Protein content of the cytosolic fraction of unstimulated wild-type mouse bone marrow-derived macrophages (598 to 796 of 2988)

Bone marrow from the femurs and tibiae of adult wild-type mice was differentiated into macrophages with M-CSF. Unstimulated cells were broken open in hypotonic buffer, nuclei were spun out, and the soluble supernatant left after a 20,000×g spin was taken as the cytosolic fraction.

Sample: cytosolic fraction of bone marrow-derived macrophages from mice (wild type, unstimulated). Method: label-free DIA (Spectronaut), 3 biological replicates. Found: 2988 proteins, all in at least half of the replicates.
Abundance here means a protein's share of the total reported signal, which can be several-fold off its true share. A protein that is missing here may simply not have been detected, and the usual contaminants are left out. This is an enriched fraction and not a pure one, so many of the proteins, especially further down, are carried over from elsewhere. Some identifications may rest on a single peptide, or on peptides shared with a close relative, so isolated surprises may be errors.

Grhpr (Glyoxylate reductase/hydroxypyruvate reductase) [Q91Z53]: 0.02%; Mcm5 (DNA replication licensing factor MCM5) [P49718]: 0.02%, known location: nucleus and chromosome; Xpo7 (Exportin-7) [Q9EPK7]: 0.02%, known location: cytoplasm and nucleus; Capns1 (Calpain small subunit 1) [O88456]: 0.02%, known location: cytoplasm and cell membrane; Cdc37 (Hsp90 co-chaperone Cdc37) [Q61081]: 0.02%, known location: cytoplasm; Eif3h (Eukaryotic translation initiation factor 3 subunit H) [Q91WK2]: 0.02%, known location: cytoplasm; Plin3 (Perilipin-3) [Q9DBG5]: 0.02%, known location: lipid droplet and endosome membrane; Kpna4 (Importin subunit alpha-3) [O35343]: 0.02%, known location: cytoplasm and nucleus; Strap (Serine-threonine kinase receptor-associated protein) [Q9Z1Z2]: 0.02%, known location: cytoplasm and nucleus; Sord (Sorbitol dehydrogenase) [Q64442]: 0.02%, known location: mitochondrion and cell projection; Ptms (Parathymosin) [Q9D0J8]: 0.019%; Cbr3 (Carbonyl reductase [NADPH] 3) [Q8K354]: 0.019%, known location: cytoplasm; Map7d1 (MAP7 domain-containing protein 1) [A2AJI0]: 0.019%, known location: cytoplasm and cytoskeleton; Naca (Nascent polypeptide-associated complex subunit alpha, muscle-specific form) [P70670]: 0.019%, known location: cytoplasm and nucleus; Dpp9 (Dipeptidyl peptidase 9) [Q8BVG4]: 0.019%, known location: cytoplasm and cytosol; Hspa4l (Heat shock 70 kDa protein 4L) [P48722]: 0.019%, known location: cytoplasm and nucleus; Me1 (NADP-dependent malic enzyme) [P06801]: 0.019%, known location: cytoplasm; Ppid (Peptidyl-prolyl cis-trans isomerase D) [Q9CR16]: 0.019%, known location: cytoplasm and nucleus; Nqo1 (NAD(P)H dehydrogenase [quinone] 1) [Q64669]: 0.019%, known location: cytoplasm and cytosol; Gfus (GDP-L-fucose synthase) [P23591]: 0.019%; Tnfaip2 (Tumor necrosis factor alpha-induced protein 2) [Q61333]: 0.019%; Dync1h1 (Cytoplasmic dynein 1 heavy chain 1) [Q9JHU4]: 0.019%, known location: cytoplasm and cytoskeleton; Vps29 (Vacuolar protein sorting-associated protein 29) [Q9QZ88]: 0.019%, known location: cytoplasm and membrane; Iah1 (Isoamyl acetate-hydrolyzing esterase 1 homolog) [Q9DB29]: 0.018%.
Pde12 (2',5'-phosphodiesterase 12) [Q3TIU4]: 0.018%, known location: mitochondrion; Was (Actin nucleation-promoting factor WAS) [P70315]: 0.018%, known location: cytoplasm and cytoskeleton; Aacs (Acetoacetyl-CoA synthetase) [Q9D2R0]: 0.018%, known location: cytoplasm and cytosol; Pcmt1 (Protein-L-isoaspartate(D-aspartate) O-methyltransferase) [P23506]: 0.018%, known location: cytoplasm and cytosol; Ube2l6 (Ubiquitin/ISG15-conjugating enzyme E2 L6) [Q9QZU9]: 0.018%; Acat2 (Acetyl-CoA acetyltransferase, cytosolic) [Q8CAY6]: 0.018%, known location: cytoplasm and cytosol; Mcm6 (DNA replication licensing factor MCM6) [P97311]: 0.018%, known location: nucleus and chromosome; Ube2d1 (Ubiquitin-conjugating enzyme E2 D1) [P61080]: 0.018%, known location: cytoplasm; Aldh2 (Aldehyde dehydrogenase, mitochondrial) [P47738]: 0.018%, known location: mitochondrion; Ensa (Alpha-endosulfine) [P60840]: 0.018%, known location: cytoplasm; Lig1 (DNA ligase 1) [P37913]: 0.018%, known location: nucleus; Fkbp5 (Peptidyl-prolyl cis-trans isomerase FKBP5) [Q64378]: 0.018%, known location: cytoplasm and nucleus; Alkbh3 (Alpha-ketoglutarate-dependent dioxygenase alkB homolog 3) [Q8K1E6]: 0.018%, known location: nucleus and cytoplasm; Rps14 (Small ribosomal subunit protein uS11) [P62264]: 0.018%, known location: cytoplasm and nucleus; Got2 (Aspartate aminotransferase, mitochondrial) [P05202]: 0.018%, known location: mitochondrion and cell membrane; Ddi2 (Protein DDI1 homolog 2) [A2ADY9]: 0.018%, known location: cytoplasm and cytosol; Rps3 (Small ribosomal subunit protein uS3) [P62908]: 0.018%, known location: cytoplasm and nucleus; Rps6ka3 (Ribosomal protein S6 kinase alpha-3) [P18654]: 0.018%, known location: nucleus and cytoplasm; Nudt5 (ADP-sugar pyrophosphatase) [Q9JKX6]: 0.018%, known location: nucleus; S100a11 (Protein S100-A11) [P50543]: 0.018%, known location: cytoplasm and nucleus; Ogt (UDP-N-acetylglucosamine--peptide N-acetylglucosaminyltransferase 110 kDa subunit) [Q8CGY8]: 0.018%, known location: cytoplasm and nucleus; Ctsz (Cathepsin Z) [Q9WUU7]: 0.017%, known location: lysosome; Ganab (Neutral alpha-glucosidase AB) [Q8BHN3]: 0.017%, known location: endoplasmic reticulum and Golgi; Arrb1 (Beta-arrestin-1) [Q8BWG8]: 0.017%, known location: cytoplasm and nucleus.
Rps25 (Small ribosomal subunit protein eS25) [P62852]: 0.017%, known location: cytoplasm; Pin1 (Peptidyl-prolyl cis-trans isomerase NIMA-interacting 1) [Q9QUR7]: 0.017%, known location: nucleus and cytoplasm; Cul1 (Cullin-1) [Q9WTX6]: 0.017%; Hmgcs1 (Hydroxymethylglutaryl-CoA synthase, cytoplasmic) [Q8JZK9]: 0.017%, known location: cytoplasm; Nek7 (Serine/threonine-protein kinase Nek7) [Q9ES74]: 0.017%, known location: nucleus and cytoplasm; Crlf3 (Cytokine receptor-like factor 3) [Q9Z2L7]: 0.017%, known location: cytoplasm; Prkcsh (Glucosidase 2 subunit beta) [O08795]: 0.017%, known location: endoplasmic reticulum; Ero1b (ERO1-like protein beta) [Q8R2E9]: 0.017%, known location: endoplasmic reticulum; Rab10 (Ras-related protein Rab-10) [P61027]: 0.017%, known location: cytoplasmic vesicle membrane and Golgi; Psmb10 (Proteasome subunit beta type-10) [O35955]: 0.017%, known location: cytoplasm and nucleus; Hyou1 (Hypoxia up-regulated protein 1) [Q9JKR6]: 0.017%, known location: endoplasmic reticulum; Prkacb (cAMP-dependent protein kinase catalytic subunit beta) [P68181]: 0.017%, known location: cytoplasm and cell membrane; Cd63 (CD63 antigen) [P41731]: 0.017%, known location: cell membrane and lysosome; Zyx (Zyxin) [Q62523]: 0.017%, known location: cytoplasm and cytoskeleton; Eea1 (Early endosome antigen 1) [Q8BL66]: 0.017%, known location: cytoplasm and early endosome membrane; Comt (Catechol O-methyltransferase) [O88587]: 0.017%, known location: cytoplasm and cell membrane; Dcxr (L-xylulose reductase) [Q91X52]: 0.017%, known location: membrane and apical cell membrane; Rps8 (Small ribosomal subunit protein eS8) [P62242]: 0.017%, known location: cytoplasm and membrane; Umps (Uridine 5'-monophosphate synthase) [P13439]: 0.017%; Cast (Calpastatin) [P51125]: 0.017%; Heatr3 (HEAT repeat-containing protein 3) [Q8BQM4]: 0.017%; Fh (Fumarate hydratase, mitochondrial) [P97807]: 0.017%, known location: mitochondrion and cytoplasm; Cat (Catalase) [P24270]: 0.017%, known location: peroxisome; Naxe (NAD(P)H-hydrate epimerase) [Q8K4Z3]: 0.017%, known location: mitochondrion and secreted.
Banf1 (Barrier-to-autointegration factor) [O54962]: 0.017%, known location: nucleus and chromosome; Gltp (Glycolipid transfer protein) [Q9JL62]: 0.017%, known location: cytoplasm; Vasp (Vasodilator-stimulated phosphoprotein) [P70460]: 0.016%, known location: cytoplasm and cytoskeleton; Adprh (ADP-ribosylhydrolase ARH1) [P54923]: 0.016%; Ctsa (Lysosomal protective protein) [P16675]: 0.016%, known location: lysosome; Rab1b (Ras-related protein Rab-1B) [Q9D1G1]: 0.016%, known location: cytoplasm and membrane; Pfdn6 (Prefoldin subunit 6) [Q03958]: 0.016%; Isoc1 (Isochorismatase domain-containing protein 1) [Q91V64]: 0.016%; Ugdh (UDP-glucose 6-dehydrogenase) [O70475]: 0.016%; Cyth4 (Cytohesin-4) [Q80YW0]: 0.016%, known location: cell membrane; Wipf1 (WAS/WASL-interacting protein family member 1) [Q8K1I7]: 0.016%, known location: cytoplasmic vesicle and cytoplasm; Nsf (Vesicle-fusing ATPase) [P46460]: 0.016%, known location: cytoplasm; Hspe1 (10 kDa heat shock protein, mitochondrial) [Q64433]: 0.016%, known location: mitochondrion; Ipo9 (Importin-9) [Q91YE6]: 0.016%, known location: cytoplasm and nucleus; Gmfg (Glia maturation factor gamma) [Q9ERL7]: 0.016%; Dlgap5 (Disks large-associated protein 5) [Q8K4R9]: 0.016%, known location: nucleus and cytoplasm; Dok3 (Docking protein 3) [Q9QZK7]: 0.016%, known location: cytoplasm and cell membrane; Ranbp3 (Ran-binding protein 3) [Q9CT10]: 0.016%, known location: cytoplasm and nucleus; Ube2c (Ubiquitin-conjugating enzyme E2 C) [Q9D1C1]: 0.016%; Srxn1 (Sulfiredoxin-1) [Q9D975]: 0.016%, known location: cytoplasm; Plk1 (Serine/threonine-protein kinase PLK1) [Q07832]: 0.016%, known location: nucleus and chromosome; Ripk3 (Receptor-interacting serine/threonine-protein kinase 3) [Q9QZL0]: 0.016%, known location: cytoplasm and cytosol; Arf5 (ADP-ribosylation factor 5) [P84084]: 0.016%, known location: Golgi and cytoplasm; Arhgap1 (Rho GTPase-activating protein 1) [Q5FWK3]: 0.016%, known location: cytoplasm.
Gpnmb (Transmembrane glycoprotein NMB) [Q99P91]: 0.016%, known location: cell membrane and melanosome membrane; Niban1 (Protein Niban 1) [Q3UW53]: 0.016%, known location: cytoplasm and membrane; Ptk2b (Protein-tyrosine kinase 2-beta) [Q9QVP9]: 0.016%, known location: cytoplasm and perinuclear region; Pfkl (ATP-dependent 6-phosphofructokinase, liver type) [P12382]: 0.016%, known location: cytoplasm; Nat9 (Alpha/beta-tubulin-N-acetyltransferase 9) [Q3UG98]: 0.016%; Rsu1 (Ras suppressor protein 1) [Q01730]: 0.016%; Snrpd3 (Small nuclear ribonucleoprotein Sm D3) [P62320]: 0.015%, known location: cytoplasm and cytosol; Akr1e2 (1,5-anhydro-D-fructose reductase) [Q9DCT1]: 0.015%, known location: cytoplasm; Hspa1l (Heat shock 70 kDa protein 1-like) [P16627]: 0.015%; Ssb (Lupus La protein homolog) [P32067]: 0.015%, known location: nucleus; Rexo2 (Oligoribonuclease, mitochondrial) [Q9D8S4]: 0.015%, known location: mitochondrion and cytoplasm; Fau (Ubiquitin-like FUBI-ribosomal protein eS30 fusion protein) [P62862]: 0.015%, known location: nucleus and cytoplasm; Picalm (Phosphatidylinositol-binding clathrin assembly protein) [Q7M6Y3]: 0.015%, known location: cell membrane and membrane; Scin (Scinderin) [Q60604]: 0.015%, known location: cytoplasm and cytoskeleton; Cops3 (COP9 signalosome complex subunit 3) [O88543]: 0.015%, known location: cytoplasm and nucleus; Thyn1 (Thymocyte nuclear protein 1) [Q91YJ3]: 0.015%, known location: nucleus; Aldh16a1 (Aldehyde dehydrogenase family 16 member A1) [Q571I9]: 0.015%; Nt5c2 (Cytosolic purine 5'-nucleotidase) [Q3V1L4]: 0.015%, known location: cytoplasm and cytosol; Gclc (Glutamate--cysteine ligase catalytic subunit) [P97494]: 0.015%; Tbcd (Tubulin-specific chaperone D) [Q8BYA0]: 0.015%, known location: cell junction and tight junction; Flii (Protein flightless-1 homolog) [Q9JJ28]: 0.015%, known location: nucleus and cytoplasm; Slk (STE20-like serine/threonine-protein kinase) [O54988]: 0.015%, known location: cytoplasm; Ube2v2 (Ubiquitin-conjugating enzyme E2 variant 2) [Q9D2M8]: 0.015%; Eif3g (Eukaryotic translation initiation factor 3 subunit G) [Q9Z1D1]: 0.015%, known location: cytoplasm and nucleus.
Dck (Deoxycytidine kinase) [P43346]: 0.015%, known location: nucleus; Crkl (Crk-like protein) [P47941]: 0.015%; Eif3l (Eukaryotic translation initiation factor 3 subunit L) [Q8QZY1]: 0.015%, known location: cytoplasm; Cab39 (Calcium-binding protein 39) [Q06138]: 0.015%, known location: cytoplasm; Tsnax (Translin-associated protein X) [Q9QZE7]: 0.015%, known location: cytoplasm and perinuclear region; Eif3b (Eukaryotic translation initiation factor 3 subunit B) [Q8JZQ9]: 0.015%, known location: cytoplasm and stress granule; Mapk14 (Mitogen-activated protein kinase 14) [P47811]: 0.015%, known location: cytoplasm and nucleus; Mthfd1 (C-1-tetrahydrofolate synthase, cytoplasmic) [Q922D8]: 0.015%, known location: cytoplasm; Epb41l2 (Band 4.1-like protein 2) [O70318]: 0.015%, known location: cytoplasm and cytoskeleton; Cycs (Cytochrome c, somatic) [P62897]: 0.015%, known location: mitochondrion; Sar1b (Small COPII coat GTPase SAR1B) [Q9CQC9]: 0.015%, known location: endoplasmic reticulum and Golgi; Kif5b (Kinesin-1 heavy chain) [Q61768]: 0.014%, known location: cytoplasm and cytoskeleton; Sephs1 (Selenide, water dikinase 1) [Q8BH69]: 0.014%, known location: cell membrane and nucleus; Rps6 (Small ribosomal subunit protein eS6) [P62754]: 0.014%, known location: cytoplasm and nucleus; Ube2a (Ubiquitin-conjugating enzyme E2 A) [Q9Z255]: 0.014%, known location: late endosome and lysosome; Zfand6 (AN1-type zinc finger protein 6) [Q9DCH6]: 0.014%, known location: cytoplasm; Kpna3 (Importin subunit alpha-4) [O35344]: 0.014%, known location: cytoplasm and nucleus; Akr7a2 (Aflatoxin B1 aldehyde reductase member 2) [Q8CG76]: 0.014%, known location: mitochondrion and Golgi; Cops4 (COP9 signalosome complex subunit 4) [O88544]: 0.014%, known location: cytoplasm and nucleus; Wnk1 (Serine/threonine-protein kinase WNK1) [P83741]: 0.014%, known location: cytoplasm and nucleus; Rbbp7 (Histone-binding protein RBBP7) [Q60973]: 0.014%, known location: nucleus; Btf3l4 (Transcription factor BTF3 homolog 4) [Q9CQH7]: 0.014%; Kpna2 (Importin subunit alpha-1) [P52293]: 0.014%, known location: cytoplasm and nucleus; Arf6 (ADP-ribosylation factor 6) [P62331]: 0.014%, known location: cytoplasm and cytosol.
Lypla2 (Acyl-protein thioesterase 2) [Q9WTL7]: 0.014%, known location: cytoplasm; Rab21 (Ras-related protein Rab-21) [P35282]: 0.014%, known location: endoplasmic reticulum and Golgi; Crk (Adapter molecule crk) [Q64010]: 0.014%, known location: cytoplasm and cell membrane; Plekhf2 (Pleckstrin homology domain-containing family F member 2) [Q91WB4]: 0.014%, known location: early endosome membrane and endoplasmic reticulum; Cul3 (Cullin-3) [Q9JLV5]: 0.014%, known location: nucleus and Golgi; Cpne3 (Copine-3) [Q8BT60]: 0.014%, known location: nucleus and cytoplasm; Rangap1 (Ran GTPase-activating protein 1) [P46061]: 0.014%, known location: cytoplasm and nucleus; Eif1b (Eukaryotic translation initiation factor 1b) [Q9CXU9]: 0.014%; Memo1 (Protein MEMO1) [Q91VH6]: 0.014%; Gusb (Beta-glucuronidase) [P12265]: 0.014%, known location: lysosome and endoplasmic reticulum; Prmt5 (Protein arginine N-methyltransferase 5) [Q8CIG8]: 0.014%, known location: cytoplasm and nucleus; Psmd5 (26S proteasome non-ATPase regulatory subunit 5) [Q8BJY1]: 0.014%; Mkln1 (Muskelin) [O89050]: 0.014%, known location: cytoplasm and cytosol; Dhdh (Trans-1,2-dihydrobenzene-1,2-diol dehydrogenase) [Q9DBB8]: 0.014%; Rpl10a (Large ribosomal subunit protein uL1) [P53026]: 0.014%, known location: cytoplasm; Aox3 (Aldehyde oxidase 3) [G3X982]: 0.014%, known location: cytoplasm; Vps36 (Vacuolar protein-sorting-associated protein 36) [Q91XD6]: 0.014%, known location: cytoplasm and endosome; Babam1 (BRISC and BRCA1-A complex member 1) [Q3UI43]: 0.014%, known location: cytoplasm and nucleus; Ankrd44 (Serine/threonine-protein phosphatase 6 regulatory ankyrin repeat subunit B) [B2RXR6]: 0.014%; Hpgds (Hematopoietic prostaglandin D synthase) [Q9JHF7]: 0.014%, known location: cytoplasm; Adprs (ADP-ribosylhydrolase ARH3) [Q8CG72]: 0.014%, known location: nucleus and cytoplasm; Pabpc1 (Polyadenylate-binding protein 1) [P29341]: 0.014%, known location: cytoplasm and stress granule; Rabggta (Geranylgeranyl transferase type-2 subunit alpha) [Q9JHK4]: 0.014%; Gmds (GDP-mannose 4,6 dehydratase) [Q8K0C9]: 0.014%.
Papss1 (Bifunctional 3'-phosphoadenosine 5'-phosphosulfate synthase 1) [Q60967]: 0.014%; Ubqln2 (Ubiquilin-2) [Q9QZM0]: 0.014%, known location: cytoplasm and nucleus; Dusp3 (Dual specificity protein phosphatase 3) [Q9D7X3]: 0.014%, known location: nucleus and cytoplasm; Amdhd2 (N-acetylglucosamine-6-phosphate deacetylase) [Q8JZV7]: 0.014%; Pfn3 (Profilin-3) [Q9DAD6]: 0.013%, known location: cytoplasm and cytoskeleton; Hnrnph1 (Heterogeneous nuclear ribonucleoprotein H) [O35737]: 0.013%, known location: nucleus and nucleoplasm; Mri1 (Methylthioribose-1-phosphate isomerase) [Q9CQT1]: 0.013%, known location: cytoplasm and nucleus; Nif3l1 (NIF3-like protein 1) [Q9EQ80]: 0.013%, known location: cytoplasm and nucleus; Acyp1 (Acylphosphatase-1) [P56376]: 0.013%; Pbdc1 (Protein PBDC1) [Q9D0B6]: 0.013%; Nae1 (NEDD8-activating enzyme E1 regulatory subunit) [Q8VBW6]: 0.013%, known location: cell membrane; Apex1 (DNA repair nuclease/redox regulator APEX1) [P28352]: 0.013%, known location: nucleus and nucleolus; Gyg1 (Glycogenin-1) [Q9R062]: 0.013%, known location: cytoplasm and nucleus; Bzw1 (eIF5-mimic protein 2) [Q9CQC6]: 0.013%; Ctps2 (CTP synthase 2) [P70303]: 0.013%; Rps15a (Small ribosomal subunit protein uS8) [P62245]: 0.013%, known location: cytoplasm and nucleus; Stat1 (Signal transducer and activator of transcription 1) [P42225]: 0.013%, known location: cytoplasm and nucleus; Uba3 (NEDD8-activating enzyme E1 catalytic subunit) [Q8C878]: 0.013%; Slc3a2 (Amino acid transporter heavy chain SLC3A2) [P10852]: 0.013%, known location: apical cell membrane and cell membrane; Pdcd10 (Programmed cell death protein 10) [Q8VE70]: 0.013%, known location: cytoplasm and Golgi; Camk1 (Calcium/calmodulin-dependent protein kinase type 1) [Q91YS8]: 0.013%, known location: cytoplasm and nucleus; Ado (2-aminoethanethiol dioxygenase) [Q6PDY2]: 0.013%; Chmp5 (Charged multivesicular body protein 5) [Q9D7S9]: 0.013%, known location: cytoplasm and cytosol; Fkbp2 (Peptidyl-prolyl cis-trans isomerase FKBP2) [P45878]: 0.013%, known location: endoplasmic reticulum.
Necap2 (Adaptin ear-binding coat-associated protein 2) [Q9D1J1]: 0.013%, known location: cytoplasmic vesicle and clathrin-coated vesicle membrane; Arf4 (ADP-ribosylation factor 4) [P61750]: 0.013%, known location: Golgi and membrane; Rps16 (Small ribosomal subunit protein uS9) [P14131]: 0.013%, known location: cytoplasm and nucleus; Psap (Prosaposin) [Q61207]: 0.013%, known location: secreted and lysosome; Snx6 (Sorting nexin-6) [Q6P8X1]: 0.013%, known location: early endosome membrane and cytoplasmic vesicle; Sms (Spermine synthase) [P97355]: 0.013%; Cacybp (Calcyclin-binding protein) [Q9CXW3]: 0.013%, known location: nucleus and cytoplasm.